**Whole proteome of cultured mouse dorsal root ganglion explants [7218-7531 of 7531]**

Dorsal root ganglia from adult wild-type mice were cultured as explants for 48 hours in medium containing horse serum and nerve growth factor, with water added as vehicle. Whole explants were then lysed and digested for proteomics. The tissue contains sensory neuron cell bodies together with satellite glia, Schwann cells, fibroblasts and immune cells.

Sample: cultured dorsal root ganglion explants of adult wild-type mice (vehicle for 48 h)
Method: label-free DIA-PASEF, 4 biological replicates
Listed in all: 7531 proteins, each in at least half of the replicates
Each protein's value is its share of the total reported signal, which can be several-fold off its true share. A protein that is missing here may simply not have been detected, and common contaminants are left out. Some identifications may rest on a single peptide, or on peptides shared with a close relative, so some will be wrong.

7218. Evi2a | 5.4 ppm
7219. Tbkbp1 | 5.4 ppm, detected in 2 of 4
7220. Rubcn | 5.4 ppm, detected in 3 of 4
7221. Cactin | 5.4 ppm
7222. Arhgap20 | 5.4 ppm, detected in 2 of 4
7223. Fam174a | 5.3 ppm
7224. Slc25a14 | 5.3 ppm
7225. Wdcp | 5.3 ppm
7226. Trim13 | 5.3 ppm, detected in 3 of 4
7227. Nop53 | 5.3 ppm
7228. Clec2d | 5.2 ppm, detected in 3 of 4
7229. Cyp26b1 | 5.2 ppm, detected in 3 of 4
7230. Polb | 5.2 ppm
7231. Tprkb | 5.2 ppm, detected in 3 of 4
7232. Gem | 5.2 ppm
7233. Aptx | 5.2 ppm
7234. Fhip2b | 5.2 ppm, detected in 3 of 4
7235. Dolk | 5.2 ppm
7236. Gtpbp10 | 5.1 ppm
7237. Odf2 | 5.1 ppm, detected in 3 of 4
7238. Mdc1 | 5.1 ppm, detected in 3 of 4
7239. Susd6 | 5.1 ppm, detected in 3 of 4
7240. Gprc5c | 5.1 ppm, detected in 2 of 4
7241. Lysmd1 | 5.1 ppm
7242. Adcy4 | 5.1 ppm, detected in 3 of 4
7243. Tada3 | 5.1 ppm, detected in 3 of 4
7244. Pde8a | 5.1 ppm
7245. Arel1 | 5 ppm, detected in 3 of 4
7246. Cracd | 5 ppm
7247. Mmp2 | 5 ppm, detected in 3 of 4
7248. H2-T23 | 5 ppm, detected in 3 of 4
7249. Dennd5b | 5 ppm
7250. Utp11 | 5 ppm, detected in 2 of 4
7251. Foxo3 | 5 ppm, detected in 3 of 4
7252. Dync2h1 | 5 ppm
7253. Smox | 5 ppm, detected in 3 of 4
7254. Dcbld2 | 5 ppm, detected in 2 of 4
7255. Hipk2 | 4.9 ppm, detected in 2 of 4
7256. Kcnh2 | 4.9 ppm, detected in 3 of 4
7257. Gpnmb | 4.9 ppm
7258. Fmn2 | 4.9 ppm, detected in 3 of 4
7259. Alox5 | 4.9 ppm
7260. Cdh6 | 4.9 ppm, detected in 3 of 4
7261. Slc2a8 | 4.9 ppm, detected in 2 of 4
7262. Naa16 | 4.9 ppm, detected in 2 of 4
7263. Fkrp | 4.9 ppm, detected in 2 of 4
7264. Plpp2 | 4.9 ppm
7265. Runx1 | 4.9 ppm
7266. Slc13a1 | 4.8 ppm, detected in 2 of 4
7267. Mapk7 | 4.8 ppm, detected in 3 of 4
7268. Adra2a | 4.8 ppm
7269. Lyz2 | 4.8 ppm, detected in 3 of 4
7270. Bud13 | 4.8 ppm
7271. Fbxo10 | 4.8 ppm, detected in 3 of 4
7272. Gadd45a | 4.8 ppm
7273. Sh2d3c | 4.8 ppm, detected in 2 of 4
7274. Smg7 | 4.8 ppm, detected in 2 of 4
7275. Dnajc28 | 4.8 ppm
7276. Lzts1 | 4.8 ppm, detected in 3 of 4
7277. Mrfap1 | 4.8 ppm
7278. Rnase4 | 4.8 ppm
7279. Rif1 | 4.8 ppm, detected in 3 of 4
7280. Dtd2 | 4.8 ppm
7281. Nprl2 | 4.8 ppm
7282. Yeats4 | 4.8 ppm, detected in 2 of 4
7283. Map3k3 | 4.8 ppm, detected in 2 of 4
7284. Taf5 | 4.7 ppm
7285. Il16 | 4.7 ppm
7286. Maz | 4.7 ppm, detected in 3 of 4
7287. Atm | 4.7 ppm, detected in 2 of 4
7288. Azgp1 | 4.7 ppm, detected in 2 of 4
7289. Loxl3 | 4.7 ppm
7290. Tlk1 | 4.7 ppm, detected in 3 of 4
7291. Snx33 | 4.6 ppm, detected in 3 of 4
7292. Dennd6a | 4.6 ppm, detected in 2 of 4
7293. Il33 | 4.6 ppm, detected in 3 of 4
7294. Isoc2b | 4.6 ppm, detected in 3 of 4
7295. Tmem130 | 4.6 ppm
7296. Ctdspl2 | 4.5 ppm, detected in 3 of 4
7297. Phlda1 | 4.5 ppm, detected in 2 of 4
7298. Haus5 | 4.5 ppm, detected in 3 of 4
7299. S1pr2 | 4.5 ppm, detected in 2 of 4
7300. Nbl1 | 4.5 ppm, detected in 2 of 4
7301. Foxj3 | 4.5 ppm
7302. Aen | 4.5 ppm, detected in 3 of 4
7303. Abcc10 | 4.5 ppm
7304. Fbxl15 | 4.5 ppm, detected in 2 of 4
7305. Nat2 | 4.4 ppm, detected in 3 of 4
7306. Mfsd9 | 4.4 ppm, detected in 3 of 4
7307. Tert | 4.4 ppm, detected in 2 of 4
7308. Smn1 | 4.4 ppm
7309. Pip5k1a | 4.4 ppm, detected in 3 of 4
7310. Rbm34 | 4.4 ppm, detected in 3 of 4
7311. Wdr89 | 4.4 ppm
7312. Bad | 4.4 ppm, detected in 3 of 4
7313. Tpd52l1 | 4.4 ppm, detected in 2 of 4
7314. Scyl3 | 4.4 ppm, detected in 3 of 4
7315. Paqr3 | 4.4 ppm, detected in 3 of 4
7316. Rgl2 | 4.4 ppm
7317. Zgpat | 4.3 ppm, detected in 3 of 4
7318. Ehmt2 | 4.3 ppm, detected in 3 of 4
7319. Scg5 | 4.3 ppm
7320. Traf2 | 4.3 ppm, detected in 2 of 4
7321. Ss18 | 4.3 ppm, detected in 2 of 4
7322. Ncoa6 | 4.3 ppm
7323. Adcy2 | 4.3 ppm
7324. Tmc6 | 4.3 ppm
7325. Alkbh6 | 4.3 ppm, detected in 3 of 4
7326. Tctn1 | 4.3 ppm, detected in 3 of 4
7327. Dzip3 | 4.3 ppm, detected in 2 of 4
7328. Phf6 | 4.2 ppm
7329. Wtip | 4.2 ppm, detected in 2 of 4
7330. Znf511 | 4.2 ppm
7331. Ptpn21 | 4.2 ppm
7332. Med14 | 4.2 ppm, detected in 2 of 4
7333. Tm6sf1 | 4.2 ppm
7334. Igf2bp3 | 4.2 ppm, detected in 3 of 4
7335. Cnot8 | 4.2 ppm, detected in 2 of 4
7336. Plcl2 | 4.2 ppm, detected in 3 of 4
7337. Kcnmb1 | 4.1 ppm
7338. Ubtd1 | 4.1 ppm, detected in 2 of 4
7339. Homer2 | 4.1 ppm, detected in 2 of 4
7340. Map2k5 | 4.1 ppm, detected in 2 of 4
7341. Pou2f1 | 4.1 ppm, detected in 3 of 4
7342. Kdr | 4.1 ppm, detected in 2 of 4
7343. Ric1 | 4.1 ppm, detected in 3 of 4
7344. Gatc | 4.1 ppm, detected in 3 of 4
7345. Sergef | 4 ppm, detected in 3 of 4
7346. Ano3 | 4 ppm, detected in 2 of 4
7347. Med21 | 4 ppm, detected in 3 of 4
7348. Tm2d2 | 4 ppm, detected in 3 of 4
7349. Eif4e3 | 4 ppm, detected in 3 of 4
7350. Ddx49 | 4 ppm, detected in 3 of 4
7351. Ttf2 | 4 ppm
7352. Plek | 4 ppm, detected in 2 of 4
7353. Cdadc1 | 3.9 ppm
7354. Gucy1a1 | 3.9 ppm
7355. Pde3b | 3.9 ppm, detected in 2 of 4
7356. Grcc10 | 3.9 ppm
7357. Fos | 3.9 ppm, detected in 3 of 4
7358. Cd1d1 | 3.9 ppm, detected in 3 of 4
7359. Pias3 | 3.8 ppm, detected in 2 of 4
7360. Igk-V19-17 | 3.8 ppm, detected in 2 of 4
7361. Piezo1 | 3.8 ppm, detected in 3 of 4
7362. Kalrn | 3.8 ppm, detected in 2 of 4
7363. Slc5a7 | 3.8 ppm, detected in 2 of 4
7364. Ces1d | 3.8 ppm, detected in 2 of 4
7365. Sike1 | 3.8 ppm, detected in 2 of 4
7366. Nol12 | 3.8 ppm, detected in 2 of 4
7367. Zfand1 | 3.8 ppm
7368. Ddx51 | 3.8 ppm
7369. Hmgn1 | 3.8 ppm, detected in 2 of 4
7370. Yif1a | 3.7 ppm, detected in 2 of 4
7371. Tctn2 | 3.7 ppm, detected in 3 of 4
7372. Spata1 | 3.7 ppm
7373. Llgl2 | 3.7 ppm, detected in 2 of 4
7374. Slc47a1 | 3.7 ppm
7375. Tmem131l | 3.7 ppm
7376. Rragb | 3.6 ppm, detected in 2 of 4
7377. Serpina6 | 3.6 ppm
7378. Mageh1 | 3.6 ppm
7379. Anln | 3.6 ppm
7380. Atf7ip | 3.6 ppm, detected in 2 of 4
7381. Mpo | 3.6 ppm
7382. Trub1 | 3.6 ppm, detected in 2 of 4
7383. Dhrs3 | 3.6 ppm, detected in 2 of 4
7384. Mrpl52 | 3.6 ppm, detected in 2 of 4
7385. Nlrc3 | 3.6 ppm, detected in 2 of 4
7386. Tyw3 | 3.6 ppm
7387. Nphp4 | 3.6 ppm, detected in 2 of 4
7388. Znf276 | 3.6 ppm, detected in 3 of 4
7389. Kcns1 | 3.5 ppm, detected in 2 of 4
7390. Slco3a1 | 3.5 ppm, detected in 2 of 4
7391. Polq | 3.5 ppm, detected in 2 of 4
7392. Ppp2r2c | 3.4 ppm, detected in 2 of 4
7393. Glmp | 3.4 ppm, detected in 2 of 4
7394. Eva1c | 3.4 ppm, detected in 3 of 4
7395. Mettl17 | 3.4 ppm, detected in 2 of 4
7396. Nmes1 | 3.4 ppm
7397. Asxl2 | 3.4 ppm
7398. Znf318 | 3.4 ppm, detected in 2 of 4
7399. Galnt18 | 3.4 ppm, detected in 2 of 4
7400. Enpp3 | 3.4 ppm
7401. Trpa1 | 3.4 ppm, detected in 2 of 4
7402. Ptprk | 3.4 ppm, detected in 3 of 4
7403. Glyat | 3.3 ppm, detected in 3 of 4
7404. Antxr1 | 3.3 ppm, detected in 2 of 4
7405. Usp6nl | 3.3 ppm, detected in 2 of 4
7406. Fbxo25 | 3.3 ppm, detected in 2 of 4
7407. N4bp1 | 3.3 ppm, detected in 2 of 4
7408. Mid2 | 3.3 ppm, detected in 2 of 4
7409. Stxbp4 | 3.2 ppm, detected in 2 of 4
7410. Trpm4 | 3.2 ppm
7411. Mog | 3.1 ppm, detected in 2 of 4
7412. Tgfbr2 | 3.1 ppm, detected in 2 of 4
7413. Asic2 | 3.1 ppm, detected in 3 of 4
7414. Med25 | 3.1 ppm, detected in 2 of 4
7415. Rassf8 | 3.1 ppm, detected in 2 of 4
7416. Znf536 | 3.1 ppm, detected in 2 of 4
7417. Megf10 | 3 ppm, detected in 2 of 4
7418. Dhtkd1 | 3 ppm, detected in 2 of 4
7419. Adam19 | 3 ppm, detected in 2 of 4
7420. Lzts2 | 3 ppm, detected in 2 of 4
7421. Ube2d1 | 3 ppm, detected in 2 of 4
7422. Sap130 | 3 ppm, detected in 2 of 4
7423. Adat1 | 2.9 ppm, detected in 2 of 4
7424. Triap1 | 2.9 ppm, detected in 2 of 4
7425. Peg3 | 2.9 ppm, detected in 3 of 4
7426. Polg | 2.9 ppm, detected in 2 of 4
7427. Cetn3 | 2.9 ppm, detected in 2 of 4
7428. Snip1 | 2.9 ppm, detected in 2 of 4
7429. Otud7a | 2.9 ppm, detected in 2 of 4
7430. Rxylt1 | 2.9 ppm, detected in 2 of 4
7431. Abl1 | 2.8 ppm, detected in 2 of 4
7432. Wrap73 | 2.8 ppm
7433. Maff | 2.8 ppm
7434. Tia1 | 2.8 ppm, detected in 2 of 4
7435. Polr2m | 2.8 ppm, detected in 3 of 4
7436. Rhoj | 2.8 ppm, detected in 3 of 4
7437. Myo3b | 2.8 ppm, detected in 2 of 4
7438. Wbp1l | 2.7 ppm, detected in 2 of 4
7439. Nek8 | 2.7 ppm, detected in 3 of 4
7440. Evc2 | 2.7 ppm, detected in 2 of 4
7441. Slc8a2 | 2.7 ppm, detected in 2 of 4
7442. Myl1 | 2.7 ppm, detected in 2 of 4
7443. Kcnh5 | 2.7 ppm, detected in 2 of 4
7444. Zkscan1 | 2.7 ppm, detected in 2 of 4
7445. Cmtm7 | 2.7 ppm, detected in 2 of 4
7446. Grp | 2.6 ppm, detected in 2 of 4
7447. Nyap1 | 2.6 ppm, detected in 2 of 4
7448. Zmat3 | 2.6 ppm, detected in 2 of 4
7449. Rybp | 2.6 ppm, detected in 2 of 4
7450. Gpsm2 | 2.6 ppm, detected in 2 of 4
7451. Lrp5 | 2.6 ppm, detected in 3 of 4
7452. Fbxo41 | 2.5 ppm, detected in 2 of 4
7453. Jag2 | 2.5 ppm, detected in 3 of 4
7454. Ulk2 | 2.5 ppm, detected in 2 of 4
7455. Taf6 | 2.5 ppm, detected in 2 of 4
7456. Znf668 | 2.5 ppm, detected in 2 of 4
7457. Vcpkmt | 2.5 ppm, detected in 2 of 4
7458. Hdac5 | 2.4 ppm
7459. Cnep1r1 | 2.4 ppm, detected in 2 of 4
7460. Actn2 | 2.4 ppm, detected in 2 of 4
7461. Fam13b | 2.4 ppm, detected in 3 of 4
7462. Cybb | 2.3 ppm, detected in 2 of 4
7463. Nhej1 | 2.3 ppm, detected in 3 of 4
7464. Khdc4 | 2.3 ppm, detected in 2 of 4
7465. Slc31a2 | 2.3 ppm, detected in 3 of 4
7466. Riok1 | 2.3 ppm, detected in 2 of 4
7467. Twnk | 2.3 ppm, detected in 3 of 4
7468. Thap4 | 2.3 ppm, detected in 3 of 4
7469. Clvs2 | 2.3 ppm, detected in 2 of 4
7470. Nol10 | 2.3 ppm, detected in 3 of 4
7471. Plpp1 | 2.2 ppm, detected in 2 of 4
7472. Gas2 | 2.2 ppm, detected in 2 of 4
7473. Ankrd13c | 2.2 ppm, detected in 2 of 4
7474. Pde10a | 2.2 ppm, detected in 2 of 4
7475. Klhl20 | 2.2 ppm, detected in 2 of 4
7476. Naa11 | 2.2 ppm, detected in 2 of 4
7477. Frrs1l | 2.1 ppm, detected in 2 of 4
7478. Slc35b1 | 2.1 ppm, detected in 2 of 4
7479. Cyp2f2 | 2.1 ppm, detected in 2 of 4
7480. Uba52 | 2.1 ppm, detected in 2 of 4
7481. Sirt4 | 2.1 ppm, detected in 2 of 4
7482. Fzr1 | 2.1 ppm, detected in 2 of 4
7483. Znrf1 | 2 ppm, detected in 2 of 4
7484. Haus7 | 2 ppm, detected in 2 of 4
7485. Manbal | 2 ppm, detected in 2 of 4
7486. Gkap1 | 2 ppm, detected in 3 of 4
7487. Mef2b | 2 ppm, detected in 2 of 4
7488. Edem2 | 1.9 ppm, detected in 2 of 4
7489. Ift172 | 1.9 ppm, detected in 2 of 4
7490. GaskbB | 1.9 ppm, detected in 2 of 4
7491. Cmklr1 | 1.9 ppm, detected in 2 of 4
7492. Mast2 | 1.9 ppm, detected in 2 of 4
7493. Rcan2 | 1.9 ppm, detected in 2 of 4
7494. Moxd1 | 1.8 ppm, detected in 2 of 4
7495. Pdlim3 | 1.8 ppm, detected in 2 of 4
7496. Phtf1 | 1.8 ppm, detected in 2 of 4
7497. Foxp1 | 1.8 ppm, detected in 2 of 4
7498. Nrip3 | 1.8 ppm, detected in 2 of 4
7499. Nyap2 | 1.7 ppm, detected in 2 of 4
7500. Svop | 1.7 ppm, detected in 2 of 4
7501. Kcnk1 | 1.7 ppm, detected in 2 of 4
7502. Ppp1r3f | 1.7 ppm, detected in 3 of 4
7503. Sp3 | 1.7 ppm, detected in 2 of 4
7504. Prelid3a | 1.7 ppm, detected in 2 of 4
7505. Erg | 1.7 ppm, detected in 2 of 4
7506. Mob3a | 1.7 ppm, detected in 2 of 4
7507. Slc36a4 | 1.6 ppm, detected in 3 of 4
7508. Tacc3 | 1.6 ppm, detected in 2 of 4
7509. Znf280c | 1.5 ppm, detected in 2 of 4
7510. Ripk2 | 1.5 ppm, detected in 2 of 4
7511. Il27ra | 1.5 ppm, detected in 2 of 4
7512. Fat4 | 1.5 ppm, detected in 2 of 4
7513. Mt3 | 1.5 ppm, detected in 3 of 4
7514. Gimap8 | 1.4 ppm, detected in 2 of 4
7515. Fa2h | 1.4 ppm, detected in 2 of 4
7516. Btk | 1.4 ppm, detected in 2 of 4
7517. Rfxap | 1.4 ppm, detected in 2 of 4
7518. Rundc1 | 1.3 ppm, detected in 2 of 4
7519. Grin1 | 1.3 ppm, detected in 2 of 4
7520. Cdkl2 | 1.3 ppm, detected in 2 of 4
7521. Speg | 1.3 ppm, detected in 2 of 4
7522. Rdh10 | 1.3 ppm, detected in 2 of 4
7523. Zhx3 | 1.2 ppm, detected in 2 of 4
7524. Rad54l2 | 1.2 ppm, detected in 2 of 4
7525. Ing1 | 1.1 ppm, detected in 2 of 4
7526. Senp2 | 1 ppm, detected in 2 of 4
7527. Eaf1 | 0.99 ppm, detected in 2 of 4
7528. Hpdl | 0.97 ppm, detected in 2 of 4
7529. Nmb | 0.83 ppm, detected in 2 of 4
7530. Lrrc14 | 0.78 ppm, detected in 2 of 4
7531. Cfd | 0.57 ppm, detected in 2 of 4